Title: ABCB8, ATP binding cassette subfamily B member 8 in Sus scrofa

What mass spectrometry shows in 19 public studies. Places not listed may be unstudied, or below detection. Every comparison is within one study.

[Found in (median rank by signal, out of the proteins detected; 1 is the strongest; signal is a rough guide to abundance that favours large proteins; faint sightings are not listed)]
- anterior pituitary cells | no. 690 of 6400 (1 study)
- right atrium | no. 1400 of 5200 (1 study)
- pancreatic ductal organoids | no. 1800 of 8300 (1 study)
- left atrium | no. 1400 of 5200 (1 study)
- caudate nucleus | no. 1400 of 5100 (1 study)
- right ventricle | no. 1600 of 5000 (1 study)
- granulosa cells | no. 1400 of 3700 (2 studies, 1300 to 1400)
- sperm | no. 1000 of 1700 (1 study)
- breast | no. 1200 of 2200 (1 study)
- liver | no. 2100 of 5600 (1 study)
- jejunum | no. 1800 of 3500 (1 study)
- cerebral cortex | no. 2000 of 4600 (1 study)
- left ventricle | no. 2200 of 5000 (1 study)
- heart | no. 1600 of 2400 (1 study)
- kidney | no. 1900 of 3300 (1 study)
- proximal colon | no. 2100 of 3500 (1 study)
- ileum | no. 2100 of 3300 (1 study)
- heart left ventricle | no. 2200 of 3500 (1 study)
- pancreas | no. 3000 of 6500 (2 studies, 2900 to 3200)
- endometrium | no. 2900 of 5100 (1 study)
- cecum | no. 2400 of 3500 (1 study)
- longissimus dorsi muscle | no. 3000 of 5100 (1 study)
- lung | no. 3100 of 4600 (1 study)
- lung | no. 4100 of 6100 (1 study)